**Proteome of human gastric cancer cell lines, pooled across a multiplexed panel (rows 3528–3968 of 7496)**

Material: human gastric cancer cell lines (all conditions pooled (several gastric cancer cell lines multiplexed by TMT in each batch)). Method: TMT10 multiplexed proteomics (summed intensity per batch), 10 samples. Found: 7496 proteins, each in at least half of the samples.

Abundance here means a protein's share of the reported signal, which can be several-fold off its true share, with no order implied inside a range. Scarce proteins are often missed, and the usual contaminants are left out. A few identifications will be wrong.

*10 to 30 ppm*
Activator of basal transcription 1 (ABT1); Acylphosphatase-1 (ACYP1); Disintegrin and metalloproteinase domain-containing protein 17 (ADAM17); Adipose-secreted signaling protein (ADISSP); 2-aminoethanethiol dioxygenase (ADO); 1-acyl-sn-glycerol-3-phosphate acyltransferase beta (AGPAT2); Type-1 angiotensin II receptor-associated protein (AGTRAP); Aldo-keto reductase family 1 member C2 (AKR1C2); Alpha-1,3/1,6-mannosyltransferase ALG2 (ALG2); RNA demethylase ALKBH5 (ALKBH5); Serine/threonine-protein phosphatase 6 regulatory ankyrin repeat subunit A (ANKRD28); Annexin A8-like protein 1 (ANXA8L1); ADP-ribosylation factor GTPase-activating protein 3 (ARFGAP3); Arfaptin-2 (ARFIP2); Rho GTPase-activating protein 12 (ARHGAP12); Rho GDP-dissociation inhibitor 2 (ARHGDIB); Rho guanine nucleotide exchange factor 18 (ARHGEF18); AT-rich interactive domain-containing protein 3A (ARID3A); ADP-ribosylation factor-like protein 2 (ARL2); Armadillo repeat-containing protein 8 (ARMC8); Arpin (ARPIN); Activating signal cointegrator 1 complex subunit 2 (ASCC2); V-type proton ATPase subunit G 1 (ATP6V1G1).
Aurora kinase A (AURKA); BRISC and BRCA1-A complex member 1 (BABAM1); Breast cancer anti-estrogen resistance protein 1 (BCAR1); Mitochondrial chaperone BCS1 (BCS1L); Dual E2 ubiquitin-conjugating enzyme/E3 ubiquitin-protein ligase BIRC6 (BIRC6); Polycomb complex protein BMI-1 (BMI1); BolA-like protein 3 (BOLA3); Lys-63-specific deubiquitinase BRCC36 (BRCC3); Protein BRICK1 (BRK1); Bone marrow stromal antigen 2 (BST2); TATA-binding protein-associated factor 172 (BTAF1); BUD13 homolog (BUD13); Protein Njmu-R1 (C17orf75); UPF0449 protein C19orf25 (C19orf25); Cell adhesion molecule 1 (CADM1); Calcium-binding and coiled-coil domain-containing protein 2 (CALCOCO2); Calcium/calmodulin-dependent protein kinase type II subunit gamma (CAMK2G); Calmodulin-regulated spectrin-associated protein 3 (CAMSAP3); Caspase-8 (CASP8); Coiled-coil domain-containing protein 25 (CCDC25); Coiled-coil domain-containing protein 71L (CCDC71L); Cyclin-T1 (CCNT1); Cell division cycle protein 23 homolog (CDC23).
Cyclin-dependent kinase 5 (CDK5); Centrosomal protein of 170 kDa (CEP170); Centrosomal protein of 55 kDa (CEP55); Ceramide transfer protein (CERT1); Chromodomain-helicase-DNA-binding protein 7 (CHD7); Charged multivesicular body protein 6 (CHMP6); N-chimaerin (CHN1); Probable cytosolic iron-sulfur protein assembly protein CIAO1 (CIAO1); CDGSH iron-sulfur domain-containing protein 3, mitochondrial (CISD3); Cap-specific mRNA (nucleoside-2'-O-)-methyltransferase 1 (CMTR1); CCR4-NOT transcription complex subunit 2 (CNOT2); Conserved oligomeric Golgi complex subunit 1 (COG1); Conserved oligomeric Golgi complex subunit 2 (COG2); Conserved oligomeric Golgi complex subunit 3 (COG3); Conserved oligomeric Golgi complex subunit 7 (COG7); Collagen alpha-1(XVII) chain (COL17A1); Collagen alpha-1(V) chain (COL5A1); COMM domain-containing protein 9 (COMMD9); COP9 signalosome complex subunit 7b (COPS7B); Atypical kinase COQ8A, mitochondrial (COQ8A); Heme A synthase COX15 (COX15); CTD small phosphatase-like protein 2 (CTDSPL2); Cystathionine gamma-lyase (CTH).
Spliceosome-associated protein CWC27 homolog (CWC27); Deoxycytidylate deaminase (DCTD); DCN1-like protein 5 (DCUN1D5); Aromatic-L-amino-acid decarboxylase (DDC); DENN domain-containing protein 4C (DENND4C); Deoxyhypusine hydroxylase (DOHH); E3 ubiquitin-protein ligase DTX3L (DTX3L); tRNA-dihydrouridine(47) synthase [NAD(P)(+)]-like (DUS3L); Evolutionarily conserved signaling intermediate in Toll pathway, mitochondrial (ECSIT); Protein ECT2 (ECT2); EH domain-binding protein 1-like protein 1 (EHBP1L1); ELMO domain-containing protein 2 (ELMOD2); Very long chain fatty acid elongase 1 (ELOVL1); BRCA2-interacting transcriptional repressor EMSY (EMSY); Nucleoside diphosphate phosphatase ENTPD5 (ENTPD5); General transcription and DNA repair factor IIH helicase/translocase subunit XPB (ERCC3); Endoplasmic reticulum-Golgi intermediate compartment protein 2 (ERGIC2); Electron transfer flavoprotein regulatory factor 1 (ETFRF1); Histone-lysine N-methyltransferase EZH2 (EZH2); FERM, ARHGEF and pleckstrin domain-containing protein 2 (FARP2); FH1/FH2 domain-containing protein 1 (FHOD1); Acidic fibroblast growth factor intracellular-binding protein (FIBP); Formin-like protein 2 (FMNL2).
Ketosamine-3-kinase (FN3KRP); Frataxin, mitochondrial (FXN); Gamma-aminobutyric acid receptor-associated protein-like 2 (GABARAPL2); Guanylate-binding protein 1 (GBP1); Grancalcin (GCA); Ribosome-releasing factor 2, mitochondrial (GFM2); ADP-ribosylation factor-binding protein GGA1 (GGA1); ARF GTPase-activating protein GIT1 (GIT1); Glutaredoxin-1 (GLRX); Glutamine synthetase (GLUL); Mannose-1-phosphate guanylyltransferase regulatory subunit alpha (GMPPA); Bifunctional UDP-N-acetylglucosamine 2-epimerase/N-acetylmannosamine kinase (GNE); Protein GOLM2 (GOLM2); G patch domain-containing protein 8 (GPATCH8); Glycerol-3-phosphate dehydrogenase [NAD(+)], cytoplasmic (GPD1); Probable glutathione peroxidase 8 (GPX8); Growth factor receptor-bound protein 7 (GRB7); Putative GTP-binding protein 6 (GTPBP6); Histone deacetylase 3 (HDAC3); HEAT repeat-containing protein 3 (HEATR3); Abasic site processing protein HMCES (HMCES); Heat shock factor protein 1 (HSF1); Huntingtin (HTT).
Immediate early response 3-interacting protein 1 (IER3IP1); Gamma-interferon-inducible lysosomal thiol reductase (IFI30); Immunoglobulin-binding protein 1 (IGBP1); Inner centromere protein (INCENP); Integrator complex subunit 6 (INTS6); Integrator complex subunit 7 (INTS7); Importin-11 (IPO11); Iron-responsive element-binding protein 2 (IREB2); Probable E3 ubiquitin-protein ligase IRF2BPL (IRF2BPL); Interferon-stimulated 20 kDa exonuclease-like 2 (ISG20L2); E3 ubiquitin-protein ligase Itchy homolog (ITCH); Inositol-tetrakisphosphate 1-kinase (ITPK1); Junctional cadherin 5-associated protein (JCAD); Bifunctional arginine demethylase and lysyl-hydroxylase JMJD6 (JMJD6); Transcription factor JunB (JUNB); Lysine-specific histone demethylase 2 (KDM1B); Uncharacterized protein KIAA1671 (KIAA1671); Kinesin-like protein KIF1B (KIF1B); Kinesin-like protein KIF20A (KIF20A); Kinesin-like protein KIF21A (KIF21A); Kinesin-like protein KIF2C (KIF2C); Kinetochore-associated protein 1 (KNTC1); Galectin-8 (LGALS8).
Leucine-rich repeat-containing protein 1 (LRRC1); Leucine-rich repeat-containing protein 57 (LRRC57); Volume-regulated anion channel subunit LRRC8A (LRRC8A); LYR motif-containing protein 4 (LYRM4); Complex III assembly factor LYRM7 (LYRM7); Leucine zipper transcription factor-like protein 1 (LZTFL1); Mannosyl-oligosaccharide 1,2-alpha-mannosidase IB (MAN1A2); Microtubule-associated protein 1 light chain 3 beta 2 (MAP1LC3B2/MAP1LC3B/MAP1LC3A); Mitogen-activated protein kinase kinase kinase kinase 4 (MAP4K4); MAP7 domain-containing protein 1 (MAP7D1); MAPK-interacting and spindle-stabilizing protein-like (MAPK1IP1L); Methionine--tRNA ligase, mitochondrial (MARS2); Germinal-center associated nuclear protein (MCM3AP); Mediator of RNA polymerase II transcription subunit 12 (MED12); Mediator of RNA polymerase II transcription subunit 14 (MED14); Mediator of RNA polymerase II transcription subunit 16 (MED16); Mediator of RNA polymerase II transcription subunit 30 (MED30); Mitofusin-2 (MFN2); Methylated-DNA--protein-cysteine methyltransferase (MGMT); Mitotic deacetylase-associated SANT domain protein (MIDEAS); Multiple inositol polyphosphate phosphatase 1 (MINPP1); MOB-like protein phocein (MOB4); Adenylyltransferase and sulfurtransferase MOCS3 (MOCS3).
M-phase phosphoprotein 8 (MPHOSPH8); Mannose-6-phosphate isomerase (MPI); rRNA methyltransferase 3, mitochondrial (MRM3); Large ribosomal subunit protein bL28m (MRPL28); Large ribosomal subunit protein bL33m (MRPL33); Large ribosomal subunit protein mL54 (MRPL54); Mesothelin (MSLN); Methylsterol monooxygenase 1 (MSMO1); Mevalonate kinase (MVK); N-alpha-acetyltransferase 35, NatC auxiliary subunit (NAA35); Condensin-2 complex subunit G2 (NCAPG2); SH2/SH3 adapter protein NCK1 (NCK1); Nuclear receptor corepressor 1 (NCOR1); NADH dehydrogenase [ubiquinone] 1 alpha subcomplex subunit 6 (NDUFA6); Protein arginine methyltransferase NDUFAF7, mitochondrial (NDUFAF7); Adaptin ear-binding coat-associated protein 2 (NECAP2); Nectin-1 (NECTIN1); E3 ubiquitin-protein ligase NEDD4-like (NEDD4L); Serine/threonine-protein kinase Nek7 (NEK7); Serine/threonine-protein kinase Nek9 (NEK9); Nuclear factor 1 A-type (NFIA); Nuclear factor 1 C-type (NFIC); Nuclear transcription factor Y subunit gamma (NFYC).
NACHT, LRR and PYD domains-containing protein 2 (NLRP2); Normal mucosa of esophagus-specific gene 1 protein (NMES1); Nicotinamide N-methyltransferase (NNMT); 5-cytosine rRNA methyltransferase NSUN4 (NSUN4); 5'-nucleotidase domain-containing protein 2 (NT5DC2); Cancer-related nucleoside-triphosphatase (NTPCR); Iron-sulfur cluster transfer protein NUBPL (NUBPL); NudC domain-containing protein 3 (NUDCD3); Opioid growth factor receptor (OGFR); Optic atrophy 3 protein (OPA3); Origin recognition complex subunit 2 (ORC2); Origin recognition complex subunit 3 (ORC3); Oxysterol-binding protein-related protein 10 (OSBPL10); Deubiquitinase OTUD6B (OTUD6B); Polyadenylate-binding protein-interacting protein 2 (PAIP2); Peptide deformylase, mitochondrial (PDF); [Pyruvate dehydrogenase [acetyl-transferring]]-phosphatase 1, mitochondrial (PDP1); Peflin (PEF1); Period circadian protein homolog 2 (PER2); Phosphorylated adapter RNA export protein (PHAX); PHD and RING finger domain-containing protein 1 (PHRF1); Phosphatidylinositol 4-kinase alpha (PI4KA); GPI-anchor transamidase (PIGK).
GPI-anchor transamidase component PIGU (PIGU); PIH1 domain-containing protein 1 (PIH1D1); Cytosolic phospholipase A2 (PLA2G4A); 1-phosphatidylinositol 4,5-bisphosphate phosphodiesterase gamma-1 (PLCG1); Pleckstrin-2 (PLEK2); Plasminogen receptor (KT) (PLGRKT); Perilipin-2 (PLIN2); Plexin-A1 (PLXNA1); Xaa-Arg dipeptidase (PM20D2); Protein O-glucosyltransferase 1 (POGLUT1); DNA polymerase alpha catalytic subunit (POLA1); DNA polymerase beta (POLB); DNA polymerase epsilon subunit 3 (POLE3); DNA-directed RNA polymerases I and III subunit RPAC2 (POLR1D); DNA-directed RNA polymerase II subunit RPB7 (POLR2G); DNA-directed RNA polymerase II subunit RPB9 (POLR2I); DNA-directed RNA polymerase, mitochondrial (POLRMT); Neurabin-2 (PPP1R9B); Serine/threonine-protein phosphatase 2A 65 kDa regulatory subunit A beta isoform (PPP2R1B); Serine/threonine-protein phosphatase 6 regulatory subunit 1 (PPP6R1); DNA primase small subunit (PRIM1); 5'-AMP-activated protein kinase subunit beta-1 (PRKAB1); Mitochondrial ribonuclease P catalytic subunit (PRORP).
Proteasome subunit beta type-9 (PSMB9); Proteasome assembly chaperone 2 (PSMG2); Pentatricopeptide repeat-containing protein 1, mitochondrial (PTCD1); N-acetyltaurine hydrolase (PTER); Tyrosine-protein phosphatase non-receptor type 2 (PTPN2); Receptor-type tyrosine-protein phosphatase kappa (PTPRK); Transcriptional regulator QRICH1 (QRICH1); Glutamyl-tRNA(Gln) amidotransferase subunit A, mitochondrial (QRSL1); Queuine tRNA-ribosyltransferase catalytic subunit 1 (QTRT1); Queuine tRNA-ribosyltransferase accessory subunit 2 (QTRT2); Ras-related protein Rab-11A (RAB11A); Ras-related protein Rab-23 (RAB23); Ras-related protein Rab-34 (RAB34); Ras-related protein Rab-43 (RAB43); Ras-related protein Rab-4A (RAB4A); Ras-related protein Rab-9A (RAB9A); Prenylated Rab acceptor protein 1 (RABAC1); Geranylgeranyl transferase type-2 subunit alpha (RABGGTA); Rab-like protein 3 (RABL3); Ras-related protein Rap-2b (RAP2B); RNA-binding protein 7 (RBM7); RCC1-like G exchanging factor-like protein (RCC1L); Receptor expression-enhancing protein 6 (REEP6).
RalBP1-associated Eps domain-containing protein 1 (REPS1); Man(5)GlcNAc(2)-PP-dolichol translocation protein RFT1 (RFT1); E3 ubiquitin-protein ligase RING1 (RING1); Receptor-interacting serine/threonine-protein kinase 1 (RIPK1); Required for meiotic nuclear division protein 1 homolog (RMND1); Ribulose-phosphate 3-epimerase (RPE); Ribose-5-phosphate isomerase (RPIA); Ribonuclease P protein subunit p38 (RPP38); Regulation of nuclear pre-mRNA domain-containing protein 1A (RPRD1A); Active regulator of SIRT1 (RPS19BP1); Ribosomal protein eS27-like (RPS27L); Lysine-specific demethylase RSBN1L (RSBN1L); Rhotekin (RTKN); NAD(P)H oxidoreductase RTN4IP1, mitochondrial (RTN4IP1); Stromal cell-derived factor 2 (SDF2); Selenoprotein H (SELENOH); Sentrin-specific protease 3 (SENP3); Serpin B9 (SERPINB9); Histone-lysine N-methyltransferase SETD7 (SETD7); Sideroflexin-2 (SFXN2); SH2 domain-containing protein 4A (SH2D4A); Nucleotide exchange factor SIL1 (SIL1); Signal-induced proliferation-associated 1-like protein 1 (SIPA1L1).
Superkiller complex protein 2 (SKIC2); Solute carrier family 12 member 4 (SLC12A4); Solute carrier family 12 member 9 (SLC12A9); Mitochondrial ornithine transporter 1 (SLC25A15); Zinc transporter 7 (SLC30A7); Ribosome biogenesis protein SLX9 homolog (SLX9); Mothers against decapentaplegic homolog 3 (SMAD3); Stromal membrane-associated protein 1 (SMAP1); SWI/SNF-related matrix-associated actin-dependent regulator of chromatin subfamily A-like protein 1 (SMARCAL1); Structural maintenance of chromosomes protein 5 (SMC5); Structural maintenance of chromosomes protein 6 (SMC6); Acid sphingomyelinase-like phosphodiesterase 3b (SMPDL3B); Sorting nexin-8 (SNX8); Sorbin and SH3 domain-containing protein 2 (SORBS2); Sortilin (SORT1); SPARC (SPARC); Mitochondrial inner membrane m-AAA protease component paraplegin (SPG7); S1 RNA-binding domain-containing protein 1 (SRBD1); Helicase SRCAP (SRCAP); Signal recognition particle 19 kDa protein (SRP19); Sulfiredoxin-1 (SRXN1); Cohesin subunit SA-1 (STAG1); Signal transducing adapter molecule 2 (STAM2).
STAM-binding protein (STAMBP); StAR-related lipid transfer protein 9 (STARD9); Signal transducer and activator of transcription 6 (STAT6); Double-stranded RNA-binding protein Staufen homolog 2 (STAU2); Serine/threonine-protein kinase 38 (STK38); Syntaxin-18 (STX18); Syntaxin-3 (STX3); Syntaxin-6 (STX6); SURP and G-patch domain-containing protein 1 (SUGP1); Synergin gamma (SYNRG); E3 ubiquitin-protein ligase synoviolin (SYVN1); Transcription initiation factor TFIID subunit 6 (TAF6); Protein TASOR (TASOR); TBC1 domain family member 13 (TBC1D13); TBC1 domain family member 15 (TBC1D15); TBC1 domain family member 4 (TBC1D4); Transcription factor 20 (TCF20); Telomeric repeat-binding factor 2-interacting protein 1 (TERF2IP); Testis-expressed protein 2 (TEX2); Trans-Golgi network integral membrane protein 2 (TGOLN2); tRNA (guanine(6)-N(2))-methyltransferase THUMP3 (THUMPD3); Transmembrane protein 201 (TMEM201); Transmembrane protein 59 (TMEM59).
Transmembrane protein 65 (TMEM65); Target of EGR1 protein 1 (TOE1); Toll-interacting protein (TOLLIP); Target of Myb1 membrane trafficking protein (TOM1); Mitochondrial import receptor subunit TOM6 homolog (TOMM6); Torsin-4A (TOR4A); Tripartite motif-containing protein 72 (TRIM72); Activating signal cointegrator 1 (TRIP4); tRNA (adenine(58)-N(1))-methyltransferase catalytic subunit TRMT61A (TRMT61A); Pseudouridylate synthase TRUB1 (TRUB1); Tetratricopeptide repeat protein 38 (TTC38); Thioredoxin domain-containing protein 9 (TXNDC9); Thioredoxin-like protein 4A (TXNL4A); Thioredoxin reductase 2, mitochondrial (TXNRD2); Ubiquitin-associated domain-containing protein 2 (UBAC2); Ubiquitin-conjugating enzyme E2 G1 (UBE2G1); Ubiquitin-conjugating enzyme E2 G2 (UBE2G2); Ubiquitin-conjugating enzyme E2 S (UBE2S); Ubiquitin conjugation factor E4 B (UBE4B); Ubiquilin-2 (UBQLN2); Putative E3 ubiquitin-protein ligase UBR7 (UBR7); 2-hydroxyacylsphingosine 1-beta-galactosyltransferase (UGT8); Protein unc-119 homolog B (UNC119B).
Regulator of nonsense transcripts 2 (UPF2); Regulator of nonsense transcripts 3B (UPF3B); Uridine phosphorylase 1 (UPP1); Ubiquitin carboxyl-terminal hydrolase 3 (USP3); Ubiquitin carboxyl-terminal hydrolase 47 (USP47); Protein VAC14 homolog (VAC14); Vascular endothelial zinc finger 1 (VEZF1); Vitamin K epoxide reductase complex subunit 1 (VKORC1); Vacuolar protein-sorting-associated protein 36 (VPS36); Visinin-like protein 1 (VSNL1); Tryptophan--tRNA ligase, mitochondrial (WARS2); WD repeat and FYVE domain-containing protein 1 (WDFY1); WD repeat-containing protein 55 (WDR55); Bifunctional 3'-5' exonuclease/ATP-dependent helicase WRN (WRN); Xaa-Pro aminopeptidase 3 (XPNPEP3); Exportin-4 (XPO4); Zinc finger B-box domain-containing protein 1 (ZBBX); Palmitoyltransferase ZDHHC13 (ZDHHC13); Protein zer-1 homolog (ZER1); E3 ubiquitin-protein ligase ZFP91 (ZFP91); Box C/D snoRNA protein 1 (ZNHIT6).

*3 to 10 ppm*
Lysosomal acid phosphatase (ACP2); Arf-GAP with dual PH domain-containing protein 1 (ADAP1); Adiponectin receptor protein 1 (ADIPOR1); DCC-interacting protein 13-alpha (APPL1); DCC-interacting protein 13-beta (APPL2); AT-rich interactive domain-containing protein 1B (ARID1B); Beta-1,4-glucuronyltransferase 1 (B4GAT1); RecQ-like DNA helicase BLM (BLM); Bromodomain-containing protein 8 (BRD8); C1GALT1-specific chaperone 1 (C1GALT1C1); Coiled-coil domain-containing protein 9 (CCDC9); Borealin (CDCA8); Threonylcarbamoyladenosine tRNA methylthiotransferase (CDKAL1); Chromodomain Y-like protein (CDYL); CGG triplet repeat-binding protein 1 (CGGBP1).
Chromodomain-helicase-DNA-binding protein 3 (CHD3); COX assembly mitochondrial protein homolog (CMC1); Metal transporter CNNM4 (CNNM4); Ubiquinone biosynthesis O-methyltransferase, mitochondrial (COQ3); Cathepsin S (CTSS); Diacylglycerol lipase-beta (DAGLB); Probable ATP-dependent RNA helicase DDX49 (DDX49); Dehydrogenase/reductase SDR family member 2, mitochondrial (DHRS2); ER membrane protein complex subunit 6 (EMC6); Filamin-binding LIM protein 1 (FBLIM1); F-BAR domain only protein 2 (FCHO2); Glutamyl-tRNA(Gln) amidotransferase subunit B, mitochondrial (GATB); Glycine dehydrogenase (decarboxylating), mitochondrial (GLDC); Glypican-4 (GPC4); Transcription initiation factor IIA subunit 2 (GTF2A2).
Protein deacetylase HDAC6 (HDAC6); HIG1 domain family member 1A, mitochondrial (HIGD1A); NF-kappa-B essential modulator (IKBKG); Histone acetyltransferase KAT7 (KAT7); U6 snRNA-associated Sm-like protein LSm5 (LSM5); Membrane-associated guanylate kinase, WW and PDZ domain-containing protein 1 (MAGI1); Protein MEMO1 (MEMO1); Mitofusin-1 (MFN1); Migration and invasion enhancer 1 (MIEN1); Small ribosomal subunit protein mS33 (MRPS33); Transcription termination factor 3, mitochondrial (MTERF3); Interferon-induced GTP-binding protein Mx1 (MX1); Myosin light chain kinase, smooth muscle (MYLK); Unconventional myosin-XVB (MYO15B); NADH dehydrogenase [ubiquinone] flavoprotein 3, mitochondrial (NDUFV3).
Deaminated glutathione amidase (NIT1); PAX3- and PAX7-binding protein 1 (PAXBP1); [Pyruvate dehydrogenase (acetyl-transferring)] kinase isozyme 3, mitochondrial (PDK3); Protein phosphatase 1B (PPM1B); Calcineurin subunit B type 1 (PPP3R1); Phosphatidylserine synthase 1 (PTDSS1); Rhophilin-2 (RHPN2); Regulator of microtubule dynamics protein 2 (RMDN2); E3 ubiquitin-protein ligase RNF113A (RNF113A); Pseudouridylate synthase RPUSD4, mitochondrial (RPUSD4); Ras-responsive element-binding protein 1 (RREB1); SLC35A4 upstream open reading frame protein (SLC35A4); GDP-fucose transporter 1 (SLC35C1); SWI/SNF-related matrix-associated actin-dependent regulator of chromatin subfamily D member 1 (SMARCD1); Small integral membrane protein 12 (SMIM12).
Transcription factor SOX-9 (SOX9); Spindlin-1 (SPIN1); Striatin-4 (STRN4); Syntaxin-8 (STX8); Surfeit locus protein 1 (SURF1); TBC1 domain family member 23 (TBC1D23); TRPM8 channel-associated factor 1 (TCAF1); Mitochondrial import inner membrane translocase subunit Tim21 (TIMM21); Tripartite motif-containing protein 26 (TRIM26); E3 ubiquitin-protein ligase TRIM56 (TRIM56); Tetratricopeptide repeat protein 4 (TTC4); E3 ubiquitin-protein ligase UBR2 (UBR2); WD repeat-containing protein 44 (WDR44); WAS/WASL-interacting protein family member 2 (WIPF2); 5'-3' exoribonuclease 1 (XRN1).